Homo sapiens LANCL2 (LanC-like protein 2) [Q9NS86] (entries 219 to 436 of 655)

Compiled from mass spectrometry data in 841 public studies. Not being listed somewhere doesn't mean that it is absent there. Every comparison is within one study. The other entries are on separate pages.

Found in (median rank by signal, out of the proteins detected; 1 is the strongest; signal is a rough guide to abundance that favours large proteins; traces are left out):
143B cells; no. 2300 of 4500 (1 study)
stem cell-derived cardiomyocyte aggregates; no. 2100 of 4000 (1 study)
HT-29 cells; no. 3100 of 8300 (4 studies, 2100 to 3900)
HEK293 Flp-In cells; no. 3100 of 8400 (1 study)
liver; no. 2400 of 4900 (15 studies, middle half 2000 to 2800)
bone marrow mesenchymal stromal cells; no. 2600 of 5800 (1 study)
LUHMES cells; no. 2400 of 4700 (2 studies, 2200 to 2500)
293T cells (Homo sapiens with Severe acute respiratory syndrome coronavirus 2); no. 3000 of 7600 (1 study)
myocardium; no. 2700 of 6000 (1 study)
blood outgrowth endothelial cells; no. 3100 of 8300 (1 study)
HEK293 cells; no. 2900 of 7100 (30 studies, middle half 2500 to 3300)
HT-1080 cells; no. 2400 of 5000 (5 studies, 1800 to 2900)
HUVEC-CS cells; no. 2700 of 5900 (1 study)
medulla oblongata; no. 1900 of 2900 (1 study)
OVCAR-8 cells; no. 2800 of 6300 (2 studies, 1900 to 3600)
fibroblasts (Homo sapiens with human cytomegalovirus); no. 2800 of 6600 (1 study)
adrenal gland; no. 2800 of 6300 (3 studies, 2100 to 3100)
MV4-11 cells; no. 2800 of 6700 (4 studies, 2500 to 3800)
293T cells; no. 3000 of 7600 (1 study)
jejunal enteroids; no. 2900 of 6700 (1 study)
neural stem cells; no. 3200 of 8400 (2 studies, 2600 to 3800)
glioblastoma tumor; no. 2000 of 3100 (1 study)
neutrophils; no. 2500 of 5000 (1 study)
pancreatic islets; no. 2900 of 6900 (1 study)
T47D cells; no. 2600 of 5300 (4 studies, 2000 to 3300)
lung tumor; no. 2600 of 5700 (4 studies, 1900 to 3600)
urothelial cells (Homo sapiens with BK polyomavirus); no. 3000 of 7500 (1 study)
KBM-7 cells; no. 3000 of 7500 (1 study)
aortic endothelial cells; no. 2800 of 6100 (2 studies, 2100 to 3400)
DLD-1 cells; no. 2900 of 6600 (5 studies, 2300 to 3100)
memory T cells; no. 2600 of 5500 (1 study)
Jurkat cells; no. 3000 of 7100 (10 studies, middle half 2800 to 3200)
A549 cells (Homo sapiens with Simian adenovirus Y25 with Severe acute respiratory syndrome coronavirus 2); no. 2800 of 6400 (1 study)
endothelial cells; no. 2300 of 4300 (1 study)
JSQ-3 cells; no. 2000 of 3300 (1 study)
neuroepithelial stem cells; no. 2000 of 3200 (1 study)
pancreas; no. 2800 of 6200 (3 studies, 2200 to 3300)
A1847 cells; no. 2400 of 4400 (1 study)
pancreatic cancer cells; no. 3000 of 7000 (2 studies, 2600 to 3400)
OV81.2 cells; no. 3000 of 7200 (1 study)
hepatocytes; no. 2300 of 4300 (6 studies, 2200 to 2900)
UPMD2 cells; no. 2000 of 3200 (1 study)
renal proximal tubular epithelial cells (Homo sapiens with BK polyomavirus); no. 3100 of 7500 (1 study)
soleus muscle; no. 2400 of 4700 (2 studies, 1700 to 3200)
Hep3B2.1-7 cells; no. 2900 of 6600 (1 study)
HCCLM3 cells; no. 2700 of 5800 (1 study)
patient-derived glioblastoma cells; no. 2300 of 4100 (1 study)
granulosa cells; no. 2700 of 5700 (1 study)
iPSC-derived cardiac cells; no. 3000 of 6800 (1 study)
epithelial cells; no. 1900 of 2900 (1 study)
HCT116 cells; no. 2800 of 6000 (24 studies, middle half 2600 to 3600)
fibroblasts; no. 3000 of 7000 (4 studies, 2200 to 4200)
brain microvascular endothelial cells; no. 2500 of 4900 (5 studies, 2100 to 2900)
colorectal cancer organoids; no. 2900 of 6200 (3 studies, 2100 to 3500)
HPAF-II cells; no. 2500 of 4900 (1 study)
CD4+CCR6+ T cells; no. 2600 of 5000 (1 study)
liver sinusoidal endothelial cells; no. 3000 of 6800 (1 study)
urothelial cells; no. 3100 of 7500 (1 study)
KGN cells; no. 2500 of 4600 (2 studies, 2300 to 2600)
T24 cells; no. 3200 of 7700 (2 studies, 3100 to 3300)
microglia; no. 3100 of 7200 (1 study)
naive T cells; no. 2700 of 5400 (1 study)
THP-1 macrophages; no. 2700 of 5500 (6 studies, 2200 to 3500)
skin organoid epidermis; no. 3100 of 7100 (1 study)
mesenchymal stem cells; no. 3000 of 6900 (2 studies, 3000 to 3100)
SNU-423 cells; no. 3000 of 6600 (1 study)
KARPAS-45 cells; no. 2100 of 3400 (1 study)
exocrine pancreas parenchyma; no. 2800 of 5900 (1 study)
subcutaneous adipose tissue; no. 2500 of 4800 (2 studies, 1900 to 3200)
AGS cells; no. 2900 of 6400 (2 studies, 2500 to 3400)
cholangiocytes; no. 3200 of 7500 (1 study)
ES-2 cells; no. 2600 of 4800 (1 study)
BT-549 cells; no. 2800 of 5900 (2 studies, 2600 to 3100)
K562 cells; no. 2900 of 6200 (18 studies, middle half 2500 to 3400)
kidney tubular epithelial cells; no. 3500 of 9200 (1 study)
H4 cells; no. 2600 of 5100 (1 study)
ARPE-19 cells; no. 3000 of 6600 (2 studies, 2700 to 3300)
colon cancer cells; no. 2900 of 6100 (1 study)
mature monocyte-derived dendritic cells (Homo sapiens with human herpesvirus 2); no. 2300 of 3800 (1 study)
liver endothelial cells; no. 3400 of 8400 (1 study)
HepG2 cells; no. 3000 of 6700 (15 studies, middle half 2700 to 3300)
naive pluripotent stem cells; no. 2400 of 4300 (1 study)
dermal lymphatic endothelial cells; no. 2500 of 4600 (1 study)
EOL-1 cells; no. 2900 of 5900 (1 study)
renal proximal tubular epithelial cells; no. 3200 of 7500 (1 study)
QBI-293 cells; no. 3100 of 7000 (1 study)
trophectoderm-like cells; no. 3500 of 8600 (1 study)
SW48 cells; no. 2200 of 3400 (1 study)
iPSC-derived microglia; no. 3100 of 6700 (2 studies, 2800 to 3300)
peripheral blood mononuclear cells; no. 2900 of 6100 (4 studies, 2000 to 3500)
PeTa cells; no. 2300 of 3700 (1 study)
OCI-AML3 cells; no. 2700 of 5100 (2 studies, 1900 to 3400)
K029A cells; no. 3100 of 6600 (1 study)
A549-hACE2 cells; no. 3100 of 6700 (1 study)
dental pulp stem cells; no. 2500 of 4400 (1 study)
Ramos cells; no. 2800 of 5500 (4 studies, 2100 to 4200)
kidney endothelial cells; no. 3500 of 8500 (1 study)
MDA-MB-231 cells; no. 2900 of 5700 (20 studies, middle half 2100 to 3000)
BJ-5ta cells; no. 3000 of 6400 (1 study)
synovial fibroblasts; no. 2900 of 6000 (1 study)
A549-hACE2 cells (Homo sapiens with Severe acute respiratory syndrome coronavirus 2); no. 3100 of 6700 (1 study)
Flp-In T-REx 293 cells; no. 3500 of 8300 (1 study)
hTERT RPE-1 cells; no. 3200 of 7100 (3 studies, 2400 to 3800)
colorectal adenoma; no. 2800 of 5200 (2 studies, 2300 to 3200)
kidney; no. 2600 of 4500 (3 studies, 2400 to 2600)
colon mucosa; no. 2700 of 4900 (1 study)
brain endothelial cells; no. 3500 of 8500 (1 study)
THP-1 cells; no. 3000 of 6100 (9 studies, middle half 2400 to 3100)
epidermis of skin equivalent; no. 2300 of 3700 (1 study)
SK-N-SH cells; no. 2200 of 3300 (1 study)
1321N1 cells; no. 4000 of 11000 (1 study)
pluripotent stem cells; no. 2900 of 5600 (1 study)
MCF7 and T47D cells; no. 3300 of 7400 (1 study)
left ventricle; no. 2900 of 5600 (4 studies, 2000 to 3300)
neural progenitor cells; no. 3300 of 7300 (3 studies, 1600 to 3400)
monocyte-derived macrophages; no. 3000 of 5800 (2 studies, 2900 to 3000)
HEK293T cells; no. 3100 of 6300 (28 studies, middle half 2500 to 3500)
skull bone marrow; no. 2600 of 4300 (1 study)
mature monocyte-derived dendritic cells (Homo sapiens with human herpesvirus 1); no. 2400 of 3800 (1 study)
PC-3 cells; no. 3200 of 6600 (8 studies, middle half 2800 to 3400)
tonsil; no. 2700 of 5000 (1 study)
low-density neutrophils; no. 2200 of 3200 (1 study)
OMM2.5 cells; no. 2300 of 3400 (1 study)
VCaP cells; no. 3100 of 6300 (2 studies, 2600 to 3600)
colon organoids; no. 3400 of 7500 (1 study)
LM2 cells; no. 3300 of 7400 (1 study)
pleura; no. 2900 of 5500 (1 study)
SH-SY5Y cells; no. 3400 of 7500 (12 studies, middle half 2800 to 4300)
cardiac endothelial cells; no. 3600 of 8400 (1 study)
lung endothelial cells; no. 3600 of 8500 (1 study)
T2 cells; no. 2700 of 4700 (1 study)
PL-21 cells; no. 3000 of 5700 (1 study)
U-937 cells; no. 3100 of 6100 (4 studies, 2800 to 3300)
SD-1 cells; no. 3000 of 5700 (1 study)
nasal epithelium ALI culture (Homo sapiens with Severe acute respiratory syndrome coronavirus 2); no. 2600 of 4300 (1 study)
urinary bladder; no. 2700 of 4600 (1 study)
MelJuSo cells; no. 2800 of 5000 (2 studies, 2100 to 3500)
HUVEC; no. 3200 of 6500 (5 studies, 2300 to 3400)
dermal microvascular endothelial cells; no. 3200 of 6700 (2 studies, 2300 to 4200)
nasal epithelium ALI culture; no. 2600 of 4300 (1 study)
monocyte-derived mature dendritic cells (Homo sapiens with Human alphaherpesvirus 1); no. 2500 of 3900 (1 study)
U1 cells (Homo sapiens with Human immunodeficiency virus 1); no. 3200 of 6400 (1 study)
Mono-Mac-6 cells; no. 3100 of 6000 (1 study)
induced pluripotent stem cells; no. 3500 of 7800 (13 studies, middle half 2900 to 4000)
1BR3-hTERT cells; no. 3400 of 7400 (1 study)
NB4 cells; no. 3100 of 6000 (1 study)
heart; no. 2600 of 4300 (2 studies, 2500 to 2800)
cancer cell lines; no. 3300 of 6900 (2 studies, 3100 to 3500)
MNT-1 cells; no. 3000 of 5800 (2 studies, 2300 to 3800)
A549-ACE2 cells (Homo sapiens with Severe acute respiratory syndrome-related coronavirus); no. 3000 of 5700 (1 study)
Huh7 cells (Homo sapiens with Severe acute respiratory syndrome coronavirus 2); no. 3500 of 7600 (1 study)
iPSC-derived retinal pigment epithelium; no. 3500 of 7600 (1 study)
skin tumor; no. 3200 of 6500 (1 study)
bone marrow mesenchymal stem cells; no. 3400 of 7100 (1 study)
Kasumi-1 cells; no. 2700 of 4500 (3 studies, 2300 to 3200)
KM12SM cells; no. 3300 of 6700 (1 study)
gastric cancer cell lines; no. 3500 of 7500 (1 study)
myotubes; no. 2400 of 3500 (2 studies, 1500 to 3300)
primary hepatocytes; no. 3000 of 5400 (2 studies, 2900 to 3000)
BE(2)-C cells; no. 3500 of 7400 (1 study)
LM3 cells; no. 2900 of 5300 (1 study)
GP2d cells; no. 3200 of 6200 (1 study)
T-REx-293 cells; no. 3400 of 7100 (2 studies, 3000 to 3800)
breast tumor; no. 2800 of 4800 (2 studies, 1900 to 3800)
T cells; no. 2800 of 4800 (4 studies, 2000 to 3400)
iPSC-derived endothelial cells; no. 3300 of 6700 (1 study)
OPM-2 cells; no. 3700 of 8100 (1 study)
LP-1 cells; no. 3700 of 8100 (1 study)
JJN-3 cells; no. 3800 of 8400 (1 study)
CD4+ CAR-T cells; no. 2900 of 5100 (1 study)
SNU-387 cells; no. 3300 of 6300 (2 studies, 3100 to 3400)
A549 cells; no. 3400 of 6900 (19 studies, middle half 2900 to 4000)
THP-1 macrophages (Homo sapiens with Vaccinia virus); no. 3500 of 7200 (1 study)
HPNE cells; no. 2900 of 4900 (1 study)
HAP1 cells; no. 3500 of 7100 (11 studies, middle half 2800 to 4100)
HaCaT cells (Homo sapiens with Human alphaherpesvirus 1); no. 3200 of 5800 (1 study)
HCT-15 cells; no. 3000 of 5400 (1 study)
cancer-associated fibroblasts; no. 3400 of 6700 (2 studies, 3300 to 3500)
HFFF-TERT fibroblasts (Homo sapiens with Human betaherpesvirus 5); no. 3500 of 7000 (2 studies, 2000 to 4900)
kidney cortex; no. 2800 of 4600 (2 studies, 2000 to 3700)
Ishikawa cells; no. 3100 of 5400 (2 studies, 2700 to 3400)
MM6 cells; no. 3200 of 5900 (1 study)
Calu-3 cells (Homo sapiens with Severe acute respiratory syndrome coronavirus 2); no. 3600 of 7400 (4 studies, 2600 to 4000)
stem cell-derived cerebral organoids; no. 3100 of 5600 (1 study)
heart left ventricle; no. 3500 of 6800 (2 studies)
A375R cells; no. 3200 of 5600 (1 study)
cardiac organoids; no. 3000 of 5200 (2 studies, 2300 to 3800)
right atrial appendage; no. 2600 of 3900 (1 study)
LNCaP cells; no. 3400 of 6400 (4 studies, 2000 to 3900)
A549-ACE2 cells; no. 3100 of 5400 (2 studies, 3000 to 3200)
ovarian clear cell carcinoma cells; no. 3300 of 6100 (1 study)
monocyte-derived mature dendritic cells (Homo sapiens with Human alphaherpesvirus 2); no. 2600 of 3900 (1 study)
midbrain organoids; no. 2800 of 4400 (2 studies, 1300 to 4300)
diffuse intrinsic pontine glioma cells; no. 2700 of 4100 (1 study)
H460 cells; no. 3400 of 6500 (1 study)
ME-1 cells; no. 3200 of 5800 (1 study)
intestinal organoid monolayers (Homo sapiens with microbial community); no. 3400 of 6300 (1 study)
OCI-AML2 cells; no. 3300 of 6100 (1 study)
A549 cells (Homo sapiens with Influenza A virus); no. 3900 of 8600 (3 studies, 3100 to 4600)
AML cells; no. 3300 of 6000 (3 studies, 1100 to 3900)
pancreatic duct-like organoids; no. 3100 of 5200 (2 studies, 2400 to 3700)
placenta barrier model; no. 3600 of 7000 (1 study)
PLB-985 cells; no. 3300 of 5900 (1 study)
JHOC-5 cells; no. 3600 of 6900 (2 studies, 3000 to 4100)
Huh7 cells (Homo sapiens with SARS coronavirus); no. 3400 of 6500 (1 study)
colorectal tumor; no. 3600 of 7000 (2 studies, 2500 to 4700)
iPSC-derived astrocytes; no. 3600 of 6900 (3 studies, 3200 to 4200)
HMC3 cells; no. 3900 of 8200 (1 study)
UT-7 cells; no. 3300 of 5900 (1 study)
endothelial colony forming cells; no. 3900 of 8300 (1 study)
OCI-AML5 cells; no. 3300 of 5900 (1 study)
SKOV3-IP1 cells; no. 3400 of 6300 (1 study)
DU145 cells; no. 3400 of 6200 (2 studies, 3300 to 3500)
HCC1937 cells; no. 2800 of 4100 (1 study)
KM12C cells; no. 3600 of 6800 (1 study)
OVSAHO cells; no. 3100 of 5000 (1 study)
KG-1a cells; no. 3400 of 6000 (1 study)
articular chondrocytes; no. 3700 of 7200 (1 study)